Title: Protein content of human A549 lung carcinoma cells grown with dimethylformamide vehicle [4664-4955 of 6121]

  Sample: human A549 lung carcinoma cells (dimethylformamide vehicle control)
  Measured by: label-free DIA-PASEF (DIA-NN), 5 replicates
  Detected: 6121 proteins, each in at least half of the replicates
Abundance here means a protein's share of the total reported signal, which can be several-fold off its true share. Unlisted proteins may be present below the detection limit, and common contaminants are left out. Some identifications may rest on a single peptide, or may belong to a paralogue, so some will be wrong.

rank	gene	description	share (ppm)
4664	SMG9	Nonsense-mediated mRNA decay factor SMG9	16
4665	MTMR1	Phosphatidylinositol-3-phosphate phosphatase MTMR1	16
4666	RNF31	E3 ubiquitin-protein ligase RNF31	16
4667	VPS18	Vacuolar protein sorting-associated protein 18 homolog	16
4668	ARL6IP6	ADP-ribosylation factor-like protein 6-interacting protein 6	16
4669	GALNT14	Polypeptide N-acetylgalactosaminyltransferase 14	16
4670	MCRIP1	Mapk-regulated corepressor-interacting protein 1	16
4671	MEA1	Male-enhanced antigen 1	16
4672	ERCC1	DNA excision repair protein ERCC-1	16
4673	HEPACAM2	HEPACAM family member 2	16
4674	CDC40	Pre-mRNA-processing factor 17	16
4675	TGOLN2	Trans-Golgi network integral membrane protein 2	16
4676	IMPACT	Protein IMPACT	16
4677	MAP2K7	Dual specificity mitogen-activated protein kinase kinase 7	16
4678	DCK	Deoxycytidine kinase	16
4679	FZD2	Frizzled-2	16
4680	ARFGAP3	ADP-ribosylation factor GTPase-activating protein 3	16
4681	ETFDH	Electron transfer flavoprotein-ubiquinone oxidoreductase, mitochondrial	16
4682	SDE2	Splicing regulator SDE2	16
4683	NMI	N-myc-interactor	16
4684	MSRA	Mitochondrial peptide methionine sulfoxide reductase	16
4685	BET1L	BET1-like protein	16
4686	UPRT	Uracil phosphoribosyltransferase homolog	16
4687	GSKIP	GSK3B-interacting protein	16
4688	ENDOD1	Endonuclease domain-containing 1 protein	16
4689	RTN4IP1	NAD(P)H oxidoreductase RTN4IP1, mitochondrial	16
4690	TTC33	Tetratricopeptide repeat protein 33	16
4691	ANKRD52	Serine/threonine-protein phosphatase 6 regulatory ankyrin repeat subunit C	16
4692	TRAPPC2	Trafficking protein particle complex subunit 2	16
4693	HDAC3	Histone deacetylase 3	16
4694	TRIOBP	TRIO and F-actin-binding protein	16
4695	NBEAL1	Neurobeachin-like protein 1	16
4696	TRPM4	Transient receptor potential cation channel subfamily M member 4	16
4697	USP40	Ubiquitin carboxyl-terminal hydrolase 40	16
4698	RNF123	E3 ubiquitin-protein ligase RNF123	16
4699	HDHD2	Haloacid dehalogenase-like hydrolase domain-containing protein 2	16
4700	DGKA	Diacylglycerol kinase alpha	16
4701	ANAPC16	Anaphase-promoting complex subunit 16	16
4702	THOC7	THO complex subunit 7	16
4703	SLC25A10	Mitochondrial dicarboxylate carrier	16
4704	TSPYL1	Testis-specific Y-encoded-like protein 1	16
4705	ZMYM2	Zinc finger MYM-type protein 2	16
4706	NPEPL1	Probable aminopeptidase NPEPL1	16
4707	ATP6V0A2	V-type proton ATPase 116 kDa subunit a 2	16
4708	CNOT9	CCR4-NOT transcription complex subunit 9	16
4709	SERPINE2	Glia-derived nexin	16
4710	SYNPO	Synaptopodin	16
4711	CD320	CD320 antigen	16
4712	POLR3D	DNA-directed RNA polymerase III subunit RPC4	16
4713	MRPS18C	Small ribosomal subunit protein bS18m	16
4714	LTV1	Protein LTV1 homolog	16
4715	VPS51	Vacuolar protein sorting-associated protein 51 homolog	16
4716	PADI2	Protein-arginine deiminase type-2	16
4717	FCGBP	IgGFc-binding protein	16
4718	RABGGTB	Geranylgeranyl transferase type-2 subunit beta	16
4719	PPCDC	Phosphopantothenoylcysteine decarboxylase	16
4720	ISCA2	Iron-sulfur cluster assembly 2 homolog, mitochondrial	16
4721	EDC3	Enhancer of mRNA-decapping protein 3	16
4722	ELMO1	Engulfment and cell motility protein 1	16
4723	PPIL2	RING-type E3 ubiquitin-protein ligase PPIL2	16
4724	MRPL27	Large ribosomal subunit protein bL27m	16
4725	NR2F2	COUP transcription factor 2	16
4726	SCAF8	SR-related and CTD-associated factor 8	16
4727	CSGALNACT1	Chondroitin sulfate N-acetylgalactosaminyltransferase 1	15
4728	PLCE1	1-phosphatidylinositol 4,5-bisphosphate phosphodiesterase epsilon-1	15
4729	ADAM17	Disintegrin and metalloproteinase domain-containing protein 17	15
4730	POU2F1	POU domain, class 2, transcription factor 1	15
4731	PHF23	PHD finger protein 23	15
4732	RPL22L1	Ribosomal protein eL22-like	15
4733	RWDD1	RWD domain-containing protein 1	15
4734	CTTNBP2NL	CTTNBP2 N-terminal-like protein	15
4735	MED21	Mediator of RNA polymerase II transcription subunit 21	15
4736	WBP4	WW domain-binding protein 4	15
4737	ZC3H11A	Zinc finger CCCH domain-containing protein 11A	15
4738	KCTD9	BTB/POZ domain-containing protein KCTD9	15
4739	PTPRJ	Receptor-type tyrosine-protein phosphatase eta	15
4740	STK26	Serine/threonine-protein kinase 26	15
4741	RNASEL	2-5A-dependent ribonuclease	15
4742	RBM33	RNA-binding protein 33	15
4743	SLC35B3	Adenosine 3'-phospho 5'-phosphosulfate transporter 2	15
4744	ERCC3	General transcription and DNA repair factor IIH helicase/translocase subunit XPB	15
4745	RAI1	Retinoic acid-induced protein 1	15
4746	SMNDC1	Survival of motor neuron-related-splicing factor 30	15
4747	PIGBOS1	Protein PIGBOS1	15
4748	INPP4B	Inositol polyphosphate 4-phosphatase type II	15
4749	REPIN1	Replication initiator 1	15
4750	AKAP8	A-kinase anchor protein 8	15
4751	CALCOCO2	Calcium-binding and coiled-coil domain-containing protein 2	15
4752	ABHD5	1-acylglycerol-3-phosphate O-acyltransferase ABHD5	15
4753	SELENOF	Selenoprotein F	15
4754	SLC4A2	Anion exchange protein 2	15
4755	DDHD2	Triacylglycerol hydrolase DDHD2	15
4756	GMDS	GDP-mannose 4,6 dehydratase	15
4757	BET1	BET1 homolog	15
4758	TMEM131	Transmembrane protein 131	15
4759	SYNJ2	Synaptojanin-2	15
4760	ZRANB2	Zinc finger Ran-binding domain-containing protein 2	15
4761	MAEA	E3 ubiquitin-protein transferase MAEA	15
4762	MFN2	Mitofusin-2	15
4763	CIP2A	Protein CIP2A	15
4764	CHRAC1	Chromatin accessibility complex protein 1	15
4765	SGCD	Delta-sarcoglycan	15
4766	GATD3B		15
4767	NSMCE1	Non-structural maintenance of chromosomes element 1 homolog	15
4768	RAB12	Ras-related protein Rab-12	15
4769	INTS5	Integrator complex subunit 5	15
4770	CTDSP1		15
4771	RNF121	Ring finger protein 121	15
4772	CD81	CD81 antigen	15
4773	TRMT2B	tRNA (uracil-5-)-methyltransferase homolog B	15
4774	SUGP1	SURP and G-patch domain-containing protein 1	15
4775	GRB7	Growth factor receptor-bound protein 7	15
4776	RRAGB	Ras-related GTP-binding protein B	15
4777	METTL15	12S rRNA N(4)-cytidine methyltransferase METTL15	15
4778	PCYOX1L	Prenylcysteine oxidase 1-like	15
4779	MAD2L1BP	MAD2L1-binding protein	15
4780	PAXBP1	PAX3- and PAX7-binding protein 1	15
4781	TMEM35B	Transmembrane protein 35B	15
4782	HEXIM2	Protein HEXIM2	15
4783	CYB5R1	NADH-cytochrome b5 reductase 1	15
4784	NSD2	Histone-lysine N-methyltransferase NSD2	15
4785	SLC35E1	Solute carrier family 35 member E1	15
4786	CAMSAP1	Calmodulin-regulated spectrin-associated protein 1	15
4787	MYLK	Myosin light chain kinase, smooth muscle	15
4788	RAB24	Ras-related protein Rab-24	15
4789	OPA3	Optic atrophy 3 protein	15
4790	BSCL2	Seipin	15
4791	COX11	Cytochrome c oxidase assembly protein COX11, mitochondrial	15
4792	ANAPC2	Anaphase-promoting complex subunit 2	15
4793	TAF10	Transcription initiation factor TFIID subunit 10	15
4794	PTK2B	Protein-tyrosine kinase 2-beta	15
4795	UBE2B	Ubiquitin-conjugating enzyme E2 B	15
4796	SLC27A1	Long-chain fatty acid transport protein 1	15
4797	TANC1	Protein TANC1	15
4798	LRIF1	Ligand-dependent nuclear receptor-interacting factor 1	15
4799	RBM5	RNA-binding protein 5	15
4800	MBD2	Methyl-CpG-binding domain protein 2	15
4801	ZPR1	Zinc finger protein ZPR1	15
4802	HSD17B8	(3R)-3-hydroxyacyl-CoA dehydrogenase	15
4803	TNIP2	TNFAIP3-interacting protein 2	15
4804	EIF1AD	Probable RNA-binding protein EIF1AD	15
4805	RSL24D1	Probable ribosome biogenesis protein RLP24	15
4806	TEDC1	Tubulin epsilon and delta complex protein 1	15
4807	RTL8C	Retrotransposon Gag-like protein 8C	15
4808	CDC42SE2	CDC42 small effector protein 2	15
4809	CHTF18	Chromosome transmission fidelity protein 18 homolog	15
4810	AKAP9	A-kinase anchoring protein 9	15
4811	ALDH1L2	Mitochondrial 10-formyltetrahydrofolate dehydrogenase	15
4812	DNAJC19	Mitochondrial import inner membrane translocase subunit TIM14	15
4813	AFF4	AF4/FMR2 family member 4	15
4814	ACTMAP	Actin maturation protease	15
4815	COL7A1	Collagen alpha-1(VII) chain	15
4816	RCOR1	REST corepressor 1	15
4817	LYRM7	Complex III assembly factor LYRM7	15
4818	RAB11FIP5	Rab11 family-interacting protein 5	15
4819	ESRRA	Steroid hormone receptor ERR1	15
4820	CPEB2	Cytoplasmic polyadenylation element binding protein 2	15
4821	IPO13	Importin-13	15
4822	SLC1A4	Neutral amino acid transporter A	15
4823	DHX35	Probable ATP-dependent RNA helicase DHX35	15
4824	USF1	Upstream stimulatory factor 1	15
4825	HSPG2	Basement membrane-specific heparan sulfate proteoglycan core protein	15
4826	NFKB2	Nuclear factor NF-kappa-B p100 subunit	15
4827	SLC12A4	Solute carrier family 12 member 4	15
4828	TRAPPC8	Trafficking protein particle complex subunit 8	15
4829	AZI2	5-azacytidine-induced protein 2	15
4830	KCTD1	BTB/POZ domain-containing protein KCTD1	14
4831	GPATCH2	G patch domain-containing protein 2	14
4832	TTC3	E3 ubiquitin-protein ligase TTC3	14
4833	ZNF512	Zinc finger protein 512	14
4834	MYO10	Unconventional myosin-X	14
4835	MECP2	Methyl-CpG-binding protein 2	14
4836	CHKA	Choline kinase alpha	14
4837	TECPR2	Tectonin beta-propeller repeat-containing protein 2	14
4838	MYO5B	Unconventional myosin-Vb	14
4839	RABEP1	Rab GTPase-binding effector protein 1	14
4840	TMEM209	Transmembrane protein 209	14
4841	MMS22L	Protein MMS22-like	14
4842	GTF2H1	General transcription factor IIH subunit 1	14
4843	STK10	Serine/threonine-protein kinase 10	14
4844	ABCB7	Iron-sulfur clusters transporter ABCB7, mitochondrial	14
4845	ZFYVE21	Zinc finger FYVE domain-containing protein 21	14
4846	EMC10	ER membrane protein complex subunit 10	14
4847	EXTL2	Exostosin-like 2	14
4848	STARD3NL	STARD3 N-terminal-like protein	14
4849	HMGA2	High mobility group protein HMGI-C	14
4850	DTD2	D-aminoacyl-tRNA deacylase 2	14
4851	MRPS21	Small ribosomal subunit protein bS21m	14
4852	KRT20	Keratin, type I cytoskeletal 20	14
4853	VPS26C	Vacuolar protein sorting-associated protein 26C	14
4854	ACBD6	Acyl-CoA-binding domain-containing protein 6	14
4855	BRD4	Bromodomain-containing protein 4	14
4856	GDE1	Glycerophosphodiester phosphodiesterase 1	14
4857	BTBD3	BTB/POZ domain-containing protein 3	14
4858	FARP1	FERM, ARHGEF and pleckstrin domain-containing protein 1	14
4859	PPM1F	Protein phosphatase 1F	14
4860	UBL7	Ubiquitin-like protein 7	14
4861	S100A16	Protein S100-A16	14
4862	SZRD1	SUZ RNA-binding domain-containing	14
4863	STX6	Syntaxin-6	14
4864	PLRG1	Pleiotropic regulator 1	14
4865	TCEAL4	Transcription elongation factor A protein-like 4	14
4866	FAM234A	Protein FAM234A	14
4867	TRNAU1AP	tRNA selenocysteine 1-associated protein 1	14
4868	TTC21A	Tetratricopeptide repeat protein 21A	14
4869	PKP2	Plakophilin-2	14
4870	TAP1	Antigen peptide transporter 1	14
4871	PIAS1	E3 SUMO-protein ligase PIAS1	14
4872	SIRT1	NAD-dependent protein deacetylase sirtuin-1	14
4873	OSBPL5	Oxysterol-binding protein-related protein 5	14
4874	PLCG1	1-phosphatidylinositol 4,5-bisphosphate phosphodiesterase gamma-1	14
4875	SUPT7L	STAGA complex 65 subunit gamma	14
4876	CNOT4	CCR4-NOT transcription complex subunit 4	14
4877	TMED1	Transmembrane emp24 domain-containing protein 1	14
4878	MICAL1	[F-actin]-monooxygenase MICAL1	14
4879	AFTPH	Aftiphilin	14
4880	TYSND1	Peroxisomal leader peptide-processing protease	14
4881	BRAP	BRCA1-associated protein	14
4882	PLXND1	Plexin-D1	14
4883	ARAP3	Arf-GAP with Rho-GAP domain, ANK repeat and PH domain-containing protein 3	14
4884	ZDHHC5	Palmitoyltransferase ZDHHC5	14
4885	ZNF512B	Zinc finger protein 512B	14
4886	DPF2	Zinc finger protein ubi-d4	14
4887	MRTFB	Myocardin-related transcription factor B	14
4888	PIP4K2B	Phosphatidylinositol 5-phosphate 4-kinase type-2 beta	14
4889	NFX1	Transcriptional repressor NF-X1	14
4890	RBM15B	Putative RNA-binding protein 15B	14
4891	OAS1	2'-5' oligoadenylate synthase	14
4892	PIAS4	E3 SUMO-protein ligase PIAS4	14
4893	FASTKD1	FAST kinase domain-containing protein 1, mitochondrial	14
4894	YEATS4	YEATS domain-containing protein 4	14
4895	HELB	DNA helicase B	14
4896	TMEM87A	Transmembrane protein 87A	14
4897	HDGFL3	Hepatoma-derived growth factor-related protein 3	14
4898	MEF2D	Myocyte-specific enhancer factor 2D	14
4899	FIGNL1	Fidgetin-like protein 1	14
4900	CCM2	Cerebral cavernous malformations 2 protein	14
4901	PTPRK	Receptor-type tyrosine-protein phosphatase kappa	14
4902	CADM1	Cell adhesion molecule 1	14
4903	NUDT16	U8 snoRNA-decapping enzyme	14
4904	LIPE	Hormone-sensitive lipase	14
4905	ATAD2B	ATPase family AAA domain-containing protein 2B	14
4906	STRIP1	Striatin-interacting protein 1	14
4907	EHHADH	Peroxisomal bifunctional enzyme	14
4908	NAB1	NGFI-A-binding protein 1	14
4909	DAP	Death-associated protein 1	14
4910	RRP36	Ribosomal RNA processing protein 36 homolog	14
4911	EP400	E1A-binding protein p400	14
4912	MLYCD	Malonyl-CoA decarboxylase, mitochondrial	14
4913	SFSWAP	Splicing factor, suppressor of white-apricot homolog	14
4914	SLX9	Ribosome biogenesis protein SLX9 homolog	14
4915	TTC5	Tetratricopeptide repeat protein 5	14
4916	CASP2	Caspase-2	14
4917	TEAD1	Transcriptional enhancer factor TEF-1	14
4918	ARHGAP29	Rho GTPase-activating protein 29	14
4919	IFT57	Intraflagellar transport protein 57 homolog	14
4920	FOXK2	Forkhead box protein K2	14
4921	BORCS5	BLOC-1-related complex subunit 5	14
4922	DHRS11	Dehydrogenase/reductase SDR family member 11	14
4923	CNNM4	Metal transporter CNNM4	14
4924	ISG20L2	Interferon-stimulated 20 kDa exonuclease-like 2	14
4925	USP3	Ubiquitin carboxyl-terminal hydrolase 3	14
4926	ARL2BP	ADP-ribosylation factor-like protein 2-binding protein	14
4927	RALGAPA2	Ral GTPase-activating protein subunit alpha-2	14
4928	BCAT1	Branched-chain-amino-acid aminotransferase, cytosolic	14
4929	VEZT	Vezatin	14
4930	ADGRG6	Adhesion G-protein coupled receptor G6	14
4931	AARS2	Alanine--tRNA ligase, mitochondrial	14
4932	TK2	Thymidine kinase 2, mitochondrial	14
4933	ADGRE5	Adhesion G protein-coupled receptor E5	14
4934	NADK2	NAD kinase 2, mitochondrial	14
4935	CNIH1	Protein cornichon homolog 1	13
4936	AADAT	Aminoadipate aminotransferase	13
4937	SP3	Transcription factor Sp3	13
4938	NCKIPSD	NCK-interacting protein with SH3 domain	13
4939	TSPAN6	Tetraspanin-6	13
4940	CD38	ADP-ribosyl cyclase/cyclic ADP-ribose hydrolase 1	13
4941	TBCEL	Tubulin-specific chaperone cofactor E-like protein	13
4942	NFIC	Nuclear factor 1 C-type	13
4943	COQ5	2-methoxy-6-polyprenyl-1,4-benzoquinol methylase, mitochondrial	13
4944	ZNF280D		13
4945	ETNK1	ethanolamine kinase	13
4946	AHCYL1	S-adenosylhomocysteine hydrolase-like protein 1	13
4947	TCTN3	Tectonic-3	13
4948	BCAR3	Breast cancer anti-estrogen resistance protein 3	13
4949	IGSF3	Immunoglobulin superfamily member 3	13
4950	L1RE1	LINE-1 retrotransposable element ORF1 protein	13
4951	UPF3B	Regulator of nonsense transcripts 3B	13
4952	MTARC2	Mitochondrial amidoxime reducing component 2	13
4953	TRIM27	Zinc finger protein RFP	13
4954	BCAR1	Breast cancer anti-estrogen resistance protein 1	13
4955	GINS1	DNA replication complex GINS protein PSF1	13